Title: Transcriptional regulatory protein UME1 (UME1) in Saccharomyces cerevisiae

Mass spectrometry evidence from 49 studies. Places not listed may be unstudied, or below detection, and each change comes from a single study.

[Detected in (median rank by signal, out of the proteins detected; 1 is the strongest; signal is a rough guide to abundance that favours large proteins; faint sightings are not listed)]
cultured cells  #1700 of 3700 (45 studies, middle half 1400 to 1900)
meiotic cells  #1500 of 2600 (1 study)

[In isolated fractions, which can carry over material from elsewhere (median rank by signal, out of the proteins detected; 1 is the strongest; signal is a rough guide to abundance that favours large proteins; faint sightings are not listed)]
cultured cells, chromatin  #870 of 4300 (2 studies, 800 to 950)

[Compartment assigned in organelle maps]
nucleus  yeast cells

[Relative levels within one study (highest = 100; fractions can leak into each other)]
fractions of cultured cells: whole 100, crude membranes 69, ER membranes, Rtn1 immunoisolation 43, carbonate-washed membranes 33
fractions of cultured cells: 78,000 g pellet 100, 24,000 g pellet 94, 12,000 g pellet 76, 1,000 g pellet 71, down to cytosol 43

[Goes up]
soluble fraction of Saccharomyces cerevisiae cultures; 46 °C for 10 min vs 25 °C: 2.1-fold (n=3)

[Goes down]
chromatin fraction of alpha-factor G1-arrested Saccharomyces cerevisiae cells; Zeocin vs untreated, in wild-type cells: 1.3-fold (n=3)

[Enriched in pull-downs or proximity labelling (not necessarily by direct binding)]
anti-HA pull-downs from Saccharomyces cerevisiae cell lysates; HA-PUB1 WT pull-down vs background control pull-down: 3.9-fold (n=5)
anti-HA pull-downs from Saccharomyces cerevisiae cell lysates; HA-PUB1 mutant N pull-down vs background control pull-down: 2.6-fold (n=5)
streptavidin pull-downs of desthiobiotin-labeled proteins from Saccharomyces cerevisiae cells; DestniID-Odc1 proximity labeling vs empty-vector control: quantified only in DestniID-Odc1 (n=3)